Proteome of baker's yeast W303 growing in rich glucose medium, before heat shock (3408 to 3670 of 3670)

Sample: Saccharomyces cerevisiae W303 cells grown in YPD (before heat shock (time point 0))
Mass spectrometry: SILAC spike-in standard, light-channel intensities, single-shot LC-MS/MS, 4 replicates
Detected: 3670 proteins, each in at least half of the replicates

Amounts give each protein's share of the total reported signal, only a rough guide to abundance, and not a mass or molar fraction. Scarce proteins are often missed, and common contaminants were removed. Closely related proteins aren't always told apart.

| Rank | Gene | Abundance (ppm) |
| --- | --- | --- |
| 3408 | KCC4 | 0.85 |
| 3409 | VAC7 | 0.85 |
| 3410 | MBA1 | 0.84 |
| 3411 | SSN2 | 0.84 |
| 3412 | ENB1 | 0.82 |
| 3413 | HAP1 | 0.82 |
| 3414 | EKI1 | 0.82 |
| 3415 | YDR444W | 0.82 |
| 3416 | HPA2 | 0.82 |
| 3417 | MAG2 | 0.81 |
| 3418 | PSH1 | 0.81 |
| 3419 | CDC27 | 0.8 |
| 3420 | TEL2 | 0.8 |
| 3421 | YIL055C | 0.79 |
| 3422 | GPC1 | 0.79 |
| 3423 | UBP5 | 0.79 |
| 3424 | FMC1 | 0.79 |
| 3425 | GYP6 | 0.78 |
| 3426 | BUB3 | 0.78 |
| 3427 | COS9 | 0.78 |
| 3428 | RGA1 | 0.77 |
| 3429 | YPL107W | 0.77 |
| 3430 | ATG26 | 0.77 |
| 3431 | SIP3 | 0.77 |
| 3432 | CDC13 | 0.76 |
| 3433 | FRK1 | 0.76 |
| 3434 | DCC1 | 0.76 |
| 3435 | HST1 | 0.76 |
| 3436 | TPT1 | 0.75 |
| 3437 | AGP1 | 0.75 |
| 3438 | SOK1 | 0.75 |
| 3439 | CSA1 | 0.75 |
| 3440 | ATF1 | 0.75 |
| 3441 | HAP5 | 0.75 |
| 3442 | ISA1 | 0.74 |
| 3443 | KRE6 | 0.73 |
| 3444 | TGL2 | 0.73 |
| 3445 | RSC1 | 0.73 |
| 3446 | APS1 | 0.73 |
| 3447 | PIB1 | 0.72 |
| 3448 | LEU2 | 0.72 |
| 3449 | AIR2 | 0.71 |
| 3450 | BBP1 | 0.71 |
| 3451 | IRA2 | 0.7 |
| 3452 | ERV1 | 0.7 |
| 3453 | IZH1 | 0.7 |
| 3454 | PHM8 | 0.7 |
| 3455 | YOR022C | 0.7 |
| 3456 | GEP4 | 0.69 |
| 3457 | FOB1 | 0.68 |
| 3458 | OMA1 | 0.67 |
| 3459 | ARE1 | 0.67 |
| 3460 | RAD26 | 0.67 |
| 3461 | GYP1 | 0.67 |
| 3462 | SAS3 | 0.66 |
| 3463 | MKC7 | 0.65 |
| 3464 | ELG1 | 0.65 |
| 3465 | MMS1 | 0.64 |
| 3466 | OPI1 | 0.64 |
| 3467 | VPS38 | 0.63 |
| 3468 | SWC5 | 0.63 |
| 3469 | STE13 | 0.62 |
| 3470 | PIF1 | 0.62 |
| 3471 | RLP24 | 0.62 |
| 3472 | SNT1 | 0.61 |
| 3473 | YIL002W-A | 0.61 |
| 3474 | MRPL27 | 0.61 |
| 3475 | YDR109C | 0.6 |
| 3476 | VPS62 | 0.6 |
| 3477 | MRX10 | 0.6 |
| 3478 | MGL2 | 0.6 |
| 3479 | PTC1 | 0.59 |
| 3480 | EMI1 | 0.59 |
| 3481 | SOK2 | 0.59 |
| 3482 | AIM10 | 0.58 |
| 3483 | RET3 | 0.58 |
| 3484 | YRO2 | 0.58 |
| 3485 | INP52 | 0.58 |
| 3486 | SLM2 | 0.58 |
| 3487 | RPS26A | 0.57 |
| 3488 | CHL4 | 0.57 |
| 3489 | PET112 | 0.56 |
| 3490 | YKU80 | 0.56 |
| 3491 | MBP1 | 0.56 |
| 3492 | PAC2 | 0.56 |
| 3493 | ELC1 | 0.55 |
| 3494 | YDR132C | 0.54 |
| 3495 | MIX14 | 0.54 |
| 3496 | YIL077C | 0.54 |
| 3497 | YNL040W | 0.53 |
| 3498 | RNH201 | 0.53 |
| 3499 | MSM1 | 0.52 |
| 3500 | YBR071W | 0.52 |
| 3501 | SAF1 | 0.52 |
| 3502 | SMC6 | 0.52 |
| 3503 | VPS15 | 0.52 |
| 3504 | ALG14 | 0.52 |
| 3505 | COQ10 | 0.51 |
| 3506 | LGE1 | 0.51 |
| 3507 | SWC3 | 0.5 |
| 3508 | ATP18 | 0.5 |
| 3509 | DSE4 | 0.5 |
| 3510 | JJJ2 | 0.49 |
| 3511 | SMB1 | 0.49 |
| 3512 | TFB5 | 0.49 |
| 3513 | DPB3 | 0.49 |
| 3514 | MSC2 | 0.49 |
| 3515 | LRE1 | 0.48 |
| 3516 | TRM13 | 0.48 |
| 3517 | SSK1 | 0.48 |
| 3518 | ABZ2 | 0.47 |
| 3519 | ECM19 | 0.47 |
| 3520 | SUR7 | 0.47 |
| 3521 | YJR011C | 0.47 |
| 3522 | YMR1 | 0.47 |
| 3523 | SPG4 | 0.47 |
| 3524 | RRT8 | 0.46 |
| 3525 | UPS2 | 0.46 |
| 3526 | BAS1 | 0.46 |
| 3527 | EAF6 | 0.46 |
| 3528 | RGP1 | 0.45 |
| 3529 | HMI1 | 0.45 |
| 3530 | YCL067C | 0.45 |
| 3531 | TCO89 | 0.45 |
| 3532 | RKM3 | 0.44 |
| 3533 | SLD5 | 0.44 |
| 3534 | ATG40 | 0.44 |
| 3535 | GTF1 | 0.44 |
| 3536 | SSH4 | 0.43 |
| 3537 | MMS2 | 0.43 |
| 3538 | ESBP6 | 0.43 |
| 3539 | MEP2 | 0.43 |
| 3540 | YGK1 | 0.43 |
| 3541 | GCR1 | 0.42 |
| 3542 | SPT3 | 0.42 |
| 3543 | PFS2 | 0.42 |
| 3544 | MED11 | 0.41 |
| 3545 | LIN1 | 0.41 |
| 3546 | MEF2 | 0.41 |
| 3547 | RGT1 | 0.41 |
| 3548 | HOT1 | 0.41 |
| 3549 | PEX22 | 0.41 |
| 3550 | YAP3 | 0.4 |
| 3551 | SLN1 | 0.4 |
| 3552 | RTT101 | 0.4 |
| 3553 | MSH1 | 0.4 |
| 3554 | FMP42 | 0.4 |
| 3555 | GPI10 | 0.4 |
| 3556 | NTC20 | 0.4 |
| 3557 | TPN1 | 0.4 |
| 3558 | PEX2 | 0.4 |
| 3559 | TPO5 | 0.39 |
| 3560 | TAM41 | 0.39 |
| 3561 | PRR1 | 0.39 |
| 3562 | QRI7 | 0.39 |
| 3563 | MRC1 | 0.38 |
| 3564 | MGA2 | 0.38 |
| 3565 | EGT2 | 0.38 |
| 3566 | NPR2 | 0.37 |
| 3567 | DOA4 | 0.37 |
| 3568 | PEX12 | 0.37 |
| 3569 | MNT2 | 0.37 |
| 3570 | MSI1 | 0.36 |
| 3571 | SRL3 | 0.36 |
| 3572 | SMD1 | 0.35 |
| 3573 | NBP1 | 0.35 |
| 3574 | FAP1 | 0.35 |
| 3575 | SUS1 | 0.35 |
| 3576 | UBX6 | 0.34 |
| 3577 | GID7 | 0.34 |
| 3578 | CDC23 | 0.33 |
| 3579 | TRS65 | 0.33 |
| 3580 | MRN1 | 0.33 |
| 3581 | YEA6 | 0.32 |
| 3582 | BDF2 | 0.32 |
| 3583 | CUE4 | 0.32 |
| 3584 | MSB4 | 0.32 |
| 3585 | TDA9 | 0.31 |
| 3586 | YDL180W | 0.31 |
| 3587 | YBR287W | 0.3 |
| 3588 | NSL1 | 0.3 |
| 3589 | IRC20 | 0.3 |
| 3590 | AIM25 | 0.29 |
| 3591 | YHL017W | 0.29 |
| 3592 | CBT1 | 0.29 |
| 3593 | SPS19 | 0.29 |
| 3594 | PLP1 | 0.28 |
| 3595 | FDO1 | 0.28 |
| 3596 | SFL1 | 0.28 |
| 3597 | MRX3 | 0.28 |
| 3598 | SPE1 | 0.28 |
| 3599 | OPY1 | 0.28 |
| 3600 | SPC24 | 0.27 |
| 3601 | NDD1 | 0.27 |
| 3602 | PPH3 | 0.26 |
| 3603 | PDC6 | 0.26 |
| 3604 | FAR1 | 0.26 |
| 3605 | YHR078W | 0.24 |
| 3606 | SLP1 | 0.24 |
| 3607 | AIM32 | 0.22 |
| 3608 | TTI2 | 0.22 |
| 3609 | MRP2 | 0.22 |
| 3610 | AIM4 | 0.22 |
| 3611 | LDB7 | 0.22 |
| 3612 | TRE1 | 0.21 |
| 3613 | BLI1 | 0.21 |
| 3614 | AFI1 | 0.21 |
| 3615 | PRP18 | 0.21 |
| 3616 | SEF1 | 0.2 |
| 3617 | CHK1 | 0.19 |
| 3618 | JEN1 | 0.19 |
| 3619 | KNS1 | 0.18 |
| 3620 | MDM34 | 0.17 |
| 3621 | ESL2 | 0.17 |
| 3622 | MTG1 | 0.16 |
| 3623 | MSN2 | 0.16 |
| 3624 | SEN2 | 0.16 |
| 3625 | IMA2/MAL32/MAL12 | 0.16 |
| 3626 | YAP1802 | 0.16 |
| 3627 | MET30 | 0.15 |
| 3628 | DCK1 | 0.15 |
| 3629 | CAT5 | 0.15 |
| 3630 | YKL187C | 0.15 |
| 3631 | MSB1 | 0.14 |
| 3632 | FTR1 | 0.14 |
| 3633 | AVT3 | 0.14 |
| 3634 | XRS2 | 0.14 |
| 3635 | SVP26 | 0.14 |
| 3636 | GDS1 | 0.14 |
| 3637 | RNH1 | 0.14 |
| 3638 | SNT309 | 0.14 |
| 3639 | ACK1 | 0.13 |
| 3640 | ZDS1 | 0.13 |
| 3641 | URA10 | 0.13 |
| 3642 | MMR1 | 0.13 |
| 3643 | YPL109C | 0.13 |
| 3644 | ZDS2 | 0.12 |
| 3645 | NIS1 | 0.12 |
| 3646 | DCN1 | 0.12 |
| 3647 | SPP1 | 0.12 |
| 3648 | AAD16 | 0.11 |
| 3649 | DOT1 | 0.11 |
| 3650 | IRC25 | 0.1 |
| 3651 | SND1 | 0.1 |
| 3652 | ISY1 | 0.097 |
| 3653 | RAX2 | 0.097 |
| 3654 | RAD4 | 0.094 |
| 3655 | YER079W | 0.094 |
| 3656 | ATG18 | 0.093 |
| 3657 | FUN26 | 0.088 |
| 3658 | CAT8 | 0.077 |
| 3659 | SNF5 | 0.075 |
| 3660 | YJR149W | 0.064 |
| 3661 | CTI6 | 0.06 |
| 3662 | CHZ1 | 0.06 |
| 3663 | FAF1 | 0.059 |
| 3664 | AVO1 | 0.041 |
| 3665 | TY1B-H | 0.037 |
| 3666 | ENV11 | 0.027 |
| 3667 | BOP3 | 0.025 |
| 3668 | YNR048W | 0.025 |
| 3669 | LPX1 | 0.0064 |
| 3670 | NHP6B | 0.0052 |